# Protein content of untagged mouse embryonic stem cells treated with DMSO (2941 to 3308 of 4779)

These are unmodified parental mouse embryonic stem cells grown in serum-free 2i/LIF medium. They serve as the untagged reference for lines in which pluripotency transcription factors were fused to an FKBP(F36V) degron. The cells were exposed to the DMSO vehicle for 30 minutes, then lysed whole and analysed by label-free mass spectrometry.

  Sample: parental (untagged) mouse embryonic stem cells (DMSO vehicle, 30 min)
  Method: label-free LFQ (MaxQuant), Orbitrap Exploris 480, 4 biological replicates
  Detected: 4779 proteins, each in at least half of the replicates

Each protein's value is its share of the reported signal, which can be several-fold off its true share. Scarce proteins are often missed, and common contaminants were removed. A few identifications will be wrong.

Smarcd2: 35 ppm; Ercc1: 35 ppm, detected in 3 of 4; Rngtt: 35 ppm; Llgl1: 35 ppm; Atl3: 35 ppm; Sgo2a: 35 ppm; Tmed1: 35 ppm; Ltn1: 35 ppm; Bag1: 35 ppm; Commd3: 35 ppm, detected in 3 of 4; Prmt3: 35 ppm.
Acbd3: 35 ppm; Elmo2: 35 ppm; Orc4: 35 ppm; Pkn2: 35 ppm; Nptn: 35 ppm; Nfs1: 34 ppm; Nrbp1: 34 ppm, detected in 3 of 4; Bud23: 34 ppm; Meaf6: 34 ppm; Brcc3: 34 ppm; Rap1a: 34 ppm.
Dnajb12: 34 ppm; Phyh: 34 ppm; Nepro: 34 ppm; Patl1: 34 ppm; Dda1: 34 ppm; Prcp: 34 ppm; Gemin2: 34 ppm, detected in 3 of 4; Ngfr: 34 ppm, detected in 3 of 4; Gls: 34 ppm; Nhlrc2: 34 ppm; Qtrt2: 34 ppm.
Ppp1r11: 34 ppm; Exoc8: 34 ppm; Ufd1: 34 ppm; Ndufa10: 34 ppm; Ca13: 34 ppm; Flot1: 34 ppm; Rab4a: 34 ppm; Bsdc1: 34 ppm; Mrps5: 34 ppm; Arln: 34 ppm; Bcas3: 34 ppm.
Mrpl3: 34 ppm; Cep41: 34 ppm, detected in 3 of 4; Wdr4: 34 ppm; Ung: 34 ppm; Cmss1: 34 ppm; Pdk3: 34 ppm; Rraga: 34 ppm; Oas1a: 34 ppm; Scly: 34 ppm; Slu7: 34 ppm; Ifrd1: 34 ppm, detected in 3 of 4.
Ada: 34 ppm; Ahdc1: 34 ppm; Atg5: 34 ppm; Vac14: 34 ppm; Acsf2: 34 ppm; Bin2: 34 ppm; Dcp1a: 34 ppm; Kif13a: 34 ppm; Acss1: 34 ppm; Arfgef2: 34 ppm; Ascc3: 34 ppm.
Gpaa1: 34 ppm; P4ha1: 34 ppm; Senp1: 34 ppm; Mical1: 34 ppm; Chaf1a: 34 ppm; Osbpl8: 34 ppm; Ctbp1: 34 ppm; Osbpl9: 33 ppm; Nme4: 33 ppm; Usp24: 33 ppm; Maip1: 33 ppm.
Rragc: 33 ppm; Scyl2: 33 ppm; Fis1: 33 ppm; Spats2: 33 ppm; Itsn2: 33 ppm; Mtr: 33 ppm; Usp8: 33 ppm; Gltp: 33 ppm; Osbpl1a: 33 ppm; Mrpl11: 33 ppm; Pecr: 33 ppm.
Dsg2: 33 ppm; Lnpep: 33 ppm; Ptpn11: 33 ppm; Ect2: 33 ppm; Mkrn2: 33 ppm, detected in 3 of 4; Utp25: 33 ppm; Safb2: 33 ppm; Cdc42ep4: 33 ppm; Ppil2: 33 ppm; Kank2: 33 ppm; Ankfy1: 33 ppm.
Ctc1: 33 ppm; Tulp3: 33 ppm; Phpt1: 33 ppm; Sqstm1: 33 ppm; Ints6: 33 ppm; Ndufc2: 33 ppm; Scamp2: 33 ppm, detected in 2 of 4; Dnajc17: 33 ppm; Vamp8: 33 ppm; Tarbp2: 33 ppm; Knstrn: 33 ppm, detected in 3 of 4.
Haus5: 33 ppm; Mettl3: 33 ppm; Dip2b: 32 ppm, detected in 3 of 4; Inip: 32 ppm, detected in 3 of 4; Rock2: 32 ppm; Dnajc3: 32 ppm; Chmp2b: 32 ppm; Cep43: 32 ppm; Dctn4: 32 ppm; Comtd1: 32 ppm; Kdsr: 32 ppm, detected in 3 of 4.
Man2a1: 32 ppm; Dera: 32 ppm; Gcc2: 32 ppm; Polr2i: 32 ppm; Ddx41: 32 ppm; Gys1: 32 ppm; Mrps28: 32 ppm, detected in 3 of 4; Lztfl1: 32 ppm; Bod1l: 32 ppm; Riox1: 32 ppm; Mob4: 32 ppm.
Mrpl27: 32 ppm, detected in 3 of 4; Dcun1d5: 32 ppm; Capg: 32 ppm; Ado: 32 ppm; Lyplal1: 32 ppm; Tead1/Tead3/Tead2: 32 ppm; Chp1: 32 ppm; Ndufab1: 32 ppm; Pwwp3a: 32 ppm; Pcyox1l: 32 ppm; Dpy30: 32 ppm, detected in 3 of 4.
Nelfe: 32 ppm; Gtf3c2: 32 ppm; Wwp2: 32 ppm; Taf2: 32 ppm; Rexo1: 32 ppm, detected in 3 of 4; Flot2: 32 ppm; Ptbp2: 32 ppm; Crmp1: 32 ppm; Brca1: 32 ppm; Mrps15: 32 ppm; Mrpl47: 32 ppm, detected in 3 of 4.
Wdr62: 32 ppm; Bdh1: 31 ppm; Smg8: 31 ppm; Itga5: 31 ppm; Lmtk2: 31 ppm; Exoc1: 31 ppm; Paxip1: 31 ppm; Nt5c2: 31 ppm; Orc5: 31 ppm; Pmm1: 31 ppm; Paxbp1: 31 ppm.
Mrpl48: 31 ppm; Saal1: 31 ppm, detected in 3 of 4; Kifbp: 31 ppm, detected in 3 of 4; Zmpste24: 31 ppm, detected in 3 of 4; Mrpl37: 31 ppm; Dnaaf5: 31 ppm; Ggct: 31 ppm; Ndufb6: 31 ppm, detected in 3 of 4; Tbcc: 31 ppm; Luzp1: 31 ppm; Nsmce2: 31 ppm.
Tars2: 31 ppm; Tox4: 31 ppm; Nme7: 31 ppm, detected in 3 of 4; Rab3gap2: 31 ppm; Arl14ep: 31 ppm; Smap1: 31 ppm; Hpcal1: 31 ppm; Pdcd4: 31 ppm; Pcyt2: 31 ppm; Cdc40: 31 ppm; Cdyl2: 31 ppm, detected in 2 of 4.
Epn2: 31 ppm; Fbxo3: 31 ppm, detected in 3 of 4; Smad4: 31 ppm; Gclc: 31 ppm; Ric8a: 31 ppm; Uri1: 31 ppm; Taf5: 31 ppm; Ube2q1: 31 ppm; Ctdspl2: 31 ppm; Tk1: 31 ppm; Pdcl: 31 ppm.
Ints9: 31 ppm; Rabggtb: 31 ppm; Mrps27: 30 ppm; Atp6ap2: 30 ppm, detected in 3 of 4; Ccdc22: 30 ppm; Mrpl46: 30 ppm; Aars2: 30 ppm; Alkbh5: 30 ppm; Fbxo6: 30 ppm, detected in 3 of 4; Rabgap1: 30 ppm; Actr10: 30 ppm, detected in 3 of 4.
Kcmf1: 30 ppm; Irf2bp2: 30 ppm; Ndufs4: 30 ppm; Mia3: 30 ppm; Mme: 30 ppm; Sec63: 30 ppm; Sfswap: 30 ppm; C2cd5: 30 ppm; Nom1: 30 ppm; Vps33a: 30 ppm, detected in 2 of 4; Sntb2: 30 ppm.
Cmtr1: 30 ppm; Ppm1f: 30 ppm, detected in 3 of 4; Ensa: 30 ppm; Trmt10c: 30 ppm; Prkaa1: 30 ppm; Ppip5k2: 30 ppm; Mlh1: 30 ppm; Ints10: 30 ppm; Pex16: 30 ppm; Dab2ip: 30 ppm; Scrib: 30 ppm.
Atad2: 30 ppm; Ptcd3: 30 ppm; Syngr1: 30 ppm; Ncstn: 30 ppm; Dhx33: 30 ppm; Synj2bp: 30 ppm, detected in 3 of 4; Micos10: 30 ppm, detected in 2 of 4; Nrm: 30 ppm; Stx4: 30 ppm; Naa20: 30 ppm; Mrpl19: 30 ppm, detected in 3 of 4.
Brox: 30 ppm; Vps52: 29 ppm; Parvb: 29 ppm; Gpatch4: 29 ppm; Mtmr12: 29 ppm; Dyrk1a: 29 ppm; Hook1: 29 ppm; Slc35f2: 29 ppm, detected in 3 of 4; Ca2: 29 ppm; Zng1: 29 ppm; Topbp1: 29 ppm.
Rnf138: 29 ppm; Pinx1: 29 ppm, detected in 3 of 4; Haus1: 29 ppm; Man2b1: 29 ppm; Ndufb9: 29 ppm; Rimoc1: 29 ppm; Cpsf4: 29 ppm; Slc25a22: 29 ppm; Vps11: 29 ppm; Sh3glb2: 29 ppm; Kmt2b: 29 ppm.
Ints2: 29 ppm; Cripto: 29 ppm; Rnf10: 29 ppm, detected in 3 of 4; Tex30: 29 ppm; Gtf3c5: 29 ppm; Amdhd2: 29 ppm; Sdhd: 29 ppm, detected in 2 of 4; Dlgap4: 29 ppm; Mrps11: 29 ppm; Rps6ka3: 29 ppm; Mrps10: 29 ppm.
Cetn3: 29 ppm; Mybl2: 29 ppm; Mrpl1: 29 ppm; Ndrg3: 29 ppm; Rpa3: 29 ppm, detected in 2 of 4; Lamtor1: 29 ppm; Gemin6: 29 ppm; Mrpl51: 29 ppm, detected in 3 of 4; Ergic3: 29 ppm; Rars2: 29 ppm; Eps8: 29 ppm.
Coasy: 29 ppm; Sephs1: 29 ppm; Ufl1: 29 ppm; Tom1: 29 ppm; Fbxo30: 29 ppm; Nubp2: 29 ppm; Sap30bp: 29 ppm; Cdk6: 28 ppm; Cand2: 28 ppm; Cldn4: 28 ppm, detected in 2 of 4; Fignl1: 28 ppm.
Taf6: 28 ppm; Naa30: 28 ppm; Pole: 28 ppm; Jmjd6: 28 ppm; Kat8: 28 ppm; Golga5: 28 ppm; Lmf2: 28 ppm; Sec61a2: 28 ppm; Ephb4: 28 ppm; Tst: 28 ppm; Cog6: 28 ppm.
Ajuba: 28 ppm; Chtf18: 28 ppm; Sel1l: 28 ppm; Gmpr2: 28 ppm; Wbp4: 28 ppm, detected in 3 of 4; Pex5: 28 ppm; Sypl1: 28 ppm, detected in 3 of 4; Git1: 28 ppm; Znf219: 28 ppm; Fgd1: 28 ppm; Smg7: 28 ppm.
Scaf1: 28 ppm; Ube2r2: 28 ppm; Cpox: 28 ppm; Tert: 28 ppm; Atg16l1: 28 ppm; Slc12a2: 28 ppm; Ank3: 28 ppm; Mcrs1: 28 ppm; Natd1: 28 ppm; Mrpl55: 28 ppm, detected in 3 of 4; Cdkn2aip: 28 ppm.
Med25: 28 ppm; Hmg20a: 28 ppm; Nqo2: 28 ppm; Vps28: 28 ppm; Pus10: 28 ppm; Cenpa: 28 ppm, detected in 3 of 4; Gnas: 28 ppm; Tnip1: 28 ppm; Vma12: 28 ppm; Rabep2: 28 ppm; Lrrc57: 28 ppm.
Polr1f: 28 ppm; Trrap: 28 ppm; Mrpl21: 28 ppm; Surf2: 28 ppm; Sec14l1: 28 ppm; Cdc42bpb: 28 ppm; Dars2: 28 ppm; Ephb3: 28 ppm; Acap2: 28 ppm; Cds2: 28 ppm, detected in 3 of 4; Nfx1: 27 ppm.
Minpp1: 27 ppm, detected in 3 of 4; Unc119b: 27 ppm, detected in 3 of 4; Brd1: 27 ppm; Med22: 27 ppm; Arvcf: 27 ppm; Nuf2: 27 ppm; Arid5b: 27 ppm; Tinf2: 27 ppm; Rprd2: 27 ppm; Arnt: 27 ppm; Cxxc1: 27 ppm.
Stau1: 27 ppm; Setdb1: 27 ppm; Washc1: 27 ppm; Cisd2: 27 ppm; Acadl: 27 ppm.